# Putative ATP-dependent zinc protease domain-containing protein (PA0462), Pseudomonas aeruginosa [Q9I656]

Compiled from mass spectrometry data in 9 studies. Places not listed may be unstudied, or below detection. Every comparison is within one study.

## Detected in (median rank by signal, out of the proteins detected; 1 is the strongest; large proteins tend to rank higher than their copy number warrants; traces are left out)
• cultured cells  rank 950 of 3300 (7 studies, 440 to 1800)
• cultured cells (Pseudomonas aeruginosa with Pseudomonas phage WCHPA-P1)  rank 1600 of 3400 (1 study)
• cultured cells (Pseudomonas aeruginosa with Pseudomonas phage phiKZ)  rank 1900 of 3300 (1 study)

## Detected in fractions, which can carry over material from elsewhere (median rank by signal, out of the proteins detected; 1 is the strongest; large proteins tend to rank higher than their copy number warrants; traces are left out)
• cultured cells, cell surface  rank 180 of 930 (1 study)

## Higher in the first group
• hydrogen peroxide (2 h) vs untreated 2 h control — Pseudomonas aeruginosa clinical isolate LESB58 grown in cation-adjusted Mueller-Hinton broth — 3.2x (n=4)

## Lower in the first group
• piperacillin (4 h) vs untreated 4 h control — Pseudomonas aeruginosa clinical isolate LESB58 grown in cation-adjusted Mueller-Hinton broth — 2.5x (n=4)
• oxaborole-resistant mutant 5 vs wild type — Pseudomonas aeruginosa cultured in LB medium to early stationary phase — 1.6x (n=4)
• oxaborole-resistant mutant 7 vs wild type — Pseudomonas aeruginosa cultured in LB medium to early stationary phase — 1.7x (n=4)
• oxaborole-resistant mutant 10 vs wild type — Pseudomonas aeruginosa cultured in LB medium to early stationary phase — 1.9x (n=4)
• oxaborole-resistant mutant 11 vs wild type — Pseudomonas aeruginosa cultured in LB medium to early stationary phase — 1.9x (n=4)